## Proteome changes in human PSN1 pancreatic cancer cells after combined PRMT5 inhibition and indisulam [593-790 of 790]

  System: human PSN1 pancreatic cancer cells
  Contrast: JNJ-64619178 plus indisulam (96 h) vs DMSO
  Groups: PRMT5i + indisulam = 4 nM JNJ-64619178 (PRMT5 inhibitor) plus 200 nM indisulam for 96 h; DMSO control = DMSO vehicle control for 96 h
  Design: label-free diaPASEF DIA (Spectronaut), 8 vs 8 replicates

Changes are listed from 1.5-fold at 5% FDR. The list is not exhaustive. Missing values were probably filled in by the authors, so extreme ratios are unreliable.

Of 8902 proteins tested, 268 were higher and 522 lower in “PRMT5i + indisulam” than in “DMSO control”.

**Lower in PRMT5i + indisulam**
Gene	Protein	Factor
DHRS11	Dehydrogenase/reductase SDR family member 11	1.7x
GSDME	Gasdermin-E	1.7x
GALC	Galactocerebrosidase	1.7x
CPNE7	Copine-7	1.7x
TTC21B	Tetratricopeptide repeat protein 21B	1.7x
GUSB	Beta-glucuronidase	1.7x
OBSL1	Obscurin-like protein 1	1.7x
TRIOBP	TRIO and F-actin-binding protein	1.7x
CES2	Cocaine esterase	1.7x
ACSF3	Malonate--CoA ligase ACSF3, mitochondrial	1.7x
SRA1	Steroid receptor RNA activator 1	1.7x
CENPN	Centromere protein N	1.7x
TMEM168	Transmembrane protein 168	1.7x
CDKN2B	Cyclin-dependent kinase 4 inhibitor B	1.7x
FAR2	Fatty acyl-CoA reductase 2	1.7x
ABCF3	ATP-binding cassette sub-family F member 3	1.7x
ABITRAM	Protein Abitram	1.7x
NAGK	N-acetyl-D-glucosamine kinase	1.7x
ZNF324	Zinc finger protein 324A	1.7x
ACADS	Short-chain specific acyl-CoA dehydrogenase, mitochondrial	1.7x
ATP7B	Copper-transporting ATPase 2	1.7x
GDPD1	Lysophospholipase D GDPD1	1.7x
PCCB	Propionyl-CoA carboxylase beta chain, mitochondrial	1.7x
RALGAPA2	Ral GTPase-activating protein subunit alpha-2	1.7x
SPATA20	Spermatogenesis-associated protein 20	1.7x
TRMT2B	tRNA (uracil-5-)-methyltransferase homolog B	1.7x
CHKB	Choline/ethanolamine kinase	1.7x
GALNT7	N-acetylgalactosaminyltransferase 7	1.7x
MIB2	E3 ubiquitin-protein ligase MIB2	1.7x
PEX6	Peroxisomal ATPase PEX6	1.7x
ATE1	Arginyl-tRNA--protein transferase 1	1.7x
LIAT1	Protein LIAT1	1.6x
SFXN5	Sideroflexin-5	1.6x
GRM1	Metabotropic glutamate receptor 1	1.6x
PDCD2	Programmed cell death protein 2	1.6x
DECR1	2,4-dienoyl-CoA reductase [(3E)-enoyl-CoA-producing], mitochondrial	1.6x
SHMT1	Serine hydroxymethyltransferase, cytosolic	1.6x
NUDT18	8-oxo-dGDP phosphatase NUDT18	1.6x
KMT5A	N-lysine methyltransferase KMT5A	1.6x
ELOA2	Elongin-A2	1.6x
TMEM156	Transmembrane protein 156	1.6x
TAF15	TATA-binding protein-associated factor 2N	1.6x
ABCB6	ATP-binding cassette sub-family B member 6	1.6x
HEXA	Beta-hexosaminidase subunit alpha	1.6x
CYP20A1	Cytochrome P450 20A1	1.6x
PAN2	PAN2-PAN3 deadenylation complex catalytic subunit PAN2	1.6x
AASS	Alpha-aminoadipic semialdehyde synthase, mitochondrial	1.6x
IFT140	Intraflagellar transport protein 140 homolog	1.6x
DBNL	Drebrin-like protein	1.6x
PXMP4	Peroxisomal membrane protein 4	1.6x
KDM8	Bifunctional peptidase and arginyl-hydroxylase JMJD5	1.6x
ZNF512	Zinc finger protein 512	1.6x
LAMA5	Laminin subunit alpha-5	1.6x
QPCTL	Glutaminyl-peptide cyclotransferase-like protein	1.6x
AJUBA	LIM domain-containing protein ajuba	1.6x
SEC24D	Protein transport protein Sec24D	1.6x
SLC27A3	Long-chain fatty acid transport protein 3	1.6x
PRICKLE3	Prickle planar cell polarity protein 3	1.6x
WDR55	WD repeat-containing protein 55	1.6x
SYTL2	Synaptotagmin-like protein 2	1.6x
BST2	Bone marrow stromal antigen 2	1.6x
MYO1C	Unconventional myosin-Ic	1.6x
PNPO	Pyridoxine-5'-phosphate oxidase	1.6x
ZC3H7A	Zinc finger CCCH domain-containing protein 7A	1.6x
SMPDL3B	Acid sphingomyelinase-like phosphodiesterase 3b	1.6x
EML3	Echinoderm microtubule-associated protein-like 3	1.6x
ZWILCH	Protein zwilch homolog	1.6x
AZI2	5-azacytidine-induced protein 2	1.6x
SURF2	Surfeit locus protein 2	1.6x
WDR19	WD repeat-containing protein 19	1.6x
MCEE	Methylmalonyl-CoA epimerase, mitochondrial	1.6x
PCCA	Propionyl-CoA carboxylase alpha chain, mitochondrial	1.6x
ILKAP	Integrin-linked kinase-associated serine/threonine phosphatase 2C	1.6x
SPAG1	Sperm-associated antigen 1	1.6x
RBM39	RNA-binding protein 39	1.6x
CAPRIN2	Caprin-2	1.6x
MAN2B1	Lysosomal alpha-mannosidase	1.6x
TMC6	Transmembrane channel-like protein 6	1.6x
MELTF	Melanotransferrin	1.6x
GNG4	Guanine nucleotide-binding protein G(I)/G(S)/G(O) subunit gamma-4	1.6x
SDR39U1	Epimerase family protein SDR39U1	1.6x
RAB24	Ras-related protein Rab-24	1.6x
HSD17B7	3-keto-steroid reductase/17-beta-hydroxysteroid dehydrogenase 7	1.6x
HMGA2	High mobility group protein HMGI-C	1.6x
TMEM175	Endosomal/lysosomal proton channel TMEM175	1.6x
CALHM2	Calcium homeostasis modulator protein 2	1.6x
NADK	NAD kinase	1.6x
RBCK1	RanBP-type and C3HC4-type zinc finger-containing protein 1	1.6x
DYNC2I1	Cytoplasmic dynein 2 intermediate chain 1	1.6x
BCKDHB	2-oxoisovalerate dehydrogenase subunit beta, mitochondrial	1.6x
DDX60L	Probable ATP-dependent RNA helicase DDX60-like	1.6x
DUS4L-BCAP29	DUS4L-BCAP29 readthrough	1.6x
CSNK1G3	Casein kinase I isoform gamma-3	1.6x
PON2	Paraoxonase	1.6x
NME6	Nucleoside diphosphate kinase 6	1.6x
PUS10	tRNA pseudouridine synthase Pus10	1.6x
ACAA1	3-ketoacyl-CoA thiolase, peroxisomal	1.6x
SUMF2	Inactive C-alpha-formylglycine-generating enzyme 2	1.6x
GLUL	Glutamine synthetase	1.6x
WDR25	WD repeat-containing protein 25	1.6x
DUSP12	Dual specificity protein phosphatase 12	1.6x
SEC14L2	SEC14-like protein 2	1.6x
FLII	Protein flightless-1 homolog	1.6x
RBM5	RNA-binding protein 5	1.6x
NDUFV3	NADH dehydrogenase [ubiquinone] flavoprotein 3, mitochondrial	1.6x
GYS1	Glycogen [starch] synthase, muscle	1.6x
SCRN3	Secernin-3	1.6x
ASRGL1	Isoaspartyl peptidase/L-asparaginase	1.6x
MITD1	MIT domain-containing protein 1	1.6x
TOP2B	DNA topoisomerase 2-beta	1.6x
MBOAT7	Membrane-bound acylglycerophosphatidylinositol O-acyltransferase MBOAT7	1.6x
MPV17	Mitochondrial inner membrane protein Mpv17	1.6x
ESRP2	Epithelial splicing regulatory protein 2	1.6x
CDC42EP2	Cdc42 effector protein 2	1.6x
FUCA1	Tissue alpha-L-fucosidase	1.6x
ZFP62	Zinc finger protein 62 homolog	1.6x
NADSYN1	Glutamine-dependent NAD(+) synthetase	1.6x
ASPH	Aspartyl/asparaginyl beta-hydroxylase	1.6x
TMEM120B	Transmembrane protein 120B	1.6x
THEM4	Acyl-coenzyme A thioesterase THEM4	1.6x
PICK1	PRKCA-binding protein	1.6x
HDAC10	Polyamine deacetylase HDAC10	1.6x
PRSS2	Trypsin-2	1.6x
TBCK	TBC domain-containing protein kinase-like protein	1.6x
STX16	Syntaxin-16	1.6x
MTERF2	Transcription termination factor 2, mitochondrial	1.6x
MYOM1	Myomesin-1	1.6x
RHOT2	Mitochondrial Rho GTPase 2	1.6x
SIRT5	NAD-dependent protein deacylase sirtuin-5, mitochondrial	1.6x
CLCN2	Chloride channel protein 2	1.6x
TARBP1	tRNA (guanosine(18)-2'-O)-methyltransferase TARBP1	1.6x
TBCEL	Tubulin-specific chaperone cofactor E-like protein	1.5x
S100A13	Protein S100-A13	1.5x
OFD1	Centriole and centriolar satellite protein OFD1	1.5x
DENND5A	DENN domain-containing protein 5A	1.5x
HIF1AN	Hypoxia-inducible factor 1-alpha inhibitor	1.5x
TMLHE	Trimethyllysine dioxygenase, mitochondrial	1.5x
RRP8	Ribosomal RNA-processing protein 8	1.5x
SH3BP2	SH3 domain-binding protein 2	1.5x
PRIM2	DNA primase large subunit	1.5x
EPHA4	Ephrin type-A receptor 4	1.5x
ERRFI1	ERBB receptor feedback inhibitor 1	1.5x
TRIM7	E3 ubiquitin-protein ligase TRIM7	1.5x
HLA-A	HLA class I histocompatibility antigen, A alpha chain	1.5x
SELENOH	Selenoprotein H	1.5x
SH3D19	SH3 domain containing 19	1.5x
UBE2Z	Ubiquitin-conjugating enzyme E2 Z	1.5x
CHMP4A	Charged multivesicular body protein 4a	1.5x
BCAT2	Branched-chain-amino-acid aminotransferase, mitochondrial	1.5x
CC2D1B	Coiled-coil and C2 domain-containing protein 1B	1.5x
DPY19L3	Protein C-mannosyl-transferase DPY19L3	1.5x
MTMR10	Myotubularin-related protein 10	1.5x
CARNMT1	Carnosine N-methyltransferase	1.5x
ACY1	Aminoacylase-1	1.5x
CTC1	CST complex subunit CTC1	1.5x
APOBEC3F	DNA dC->dU-editing enzyme APOBEC-3F	1.5x
DYNC1I2	Cytoplasmic dynein 1 intermediate chain 2	1.5x
PTRH1	Peptidyl-tRNA hydrolase	1.5x
LPCAT3	Lysophospholipid acyltransferase 5	1.5x
GALK1	Galactokinase	1.5x
LAMB2	Laminin subunit beta-2	1.5x
FRMD8	FERM domain-containing protein 8	1.5x
TMEM231	Transmembrane protein 231	1.5x
CNBP	CCHC-type zinc finger nucleic acid binding protein	1.5x
MPG	DNA-3-methyladenine glycosylase	1.5x
ANAPC16	Anaphase-promoting complex subunit 16	1.5x
AHCYL1	S-adenosylhomocysteine hydrolase-like protein 1	1.5x
RNF31	E3 ubiquitin-protein ligase RNF31	1.5x
B4DLN1	cDNA FLJ60124, highly similar to Mitochondrial dicarboxylate carrier	1.5x
IFT20	Intraflagellar transport protein 20 homolog	1.5x
DHFR	Dihydrofolate reductase	1.5x
FAM8A1	Protein FAM8A1	1.5x
COMT	Catechol O-methyltransferase	1.5x
FERRY3	Ferry endosomal RAB5 effector complex subunit 3	1.5x
ADCK1	AarF domain-containing protein kinase 1	1.5x
SLC37A2	Glucose-6-phosphate exchanger SLC37A2	1.5x
MMAB	Corrinoid adenosyltransferase MMAB	1.5x
DHRS7B	Dehydrogenase/reductase SDR family member 7B	1.5x
SMIM10L1	Small integral membrane protein 10-like protein 1	1.5x
ETHE1	Persulfide dioxygenase ETHE1, mitochondrial	1.5x
CENPU	Centromere protein U	1.5x
TONSL	Tonsoku-like protein	1.5x
ZFC3H1	Zinc finger C3H1 domain-containing protein	1.5x
ATP9B	Probable phospholipid-transporting ATPase IIB	1.5x
DLC1	Rho GTPase-activating protein 7	1.5x
MAN2C1	Alpha-mannosidase 2C1	1.5x
CRYBG1	Beta/gamma crystallin domain-containing protein 1	1.5x
NBEA	Neurobeachin	1.5x
CEBPZOS	Protein CEBPZOS	1.5x
MFAP3	Microfibril-associated glycoprotein 3	1.5x
NCKAP5L	Nck-associated protein 5-like	1.5x
PGM3	Phosphoacetylglucosamine mutase	1.5x
NAA40	N-alpha-acetyltransferase 40	1.5x
ATP9A	Probable phospholipid-transporting ATPase IIA	1.5x
IPO9	Importin-9	1.5x
C11orf98	Uncharacterized protein C11orf98	1.5x
RNF123	E3 ubiquitin-protein ligase RNF123	1.5x
MTMR9	Myotubularin-related protein 9	1.5x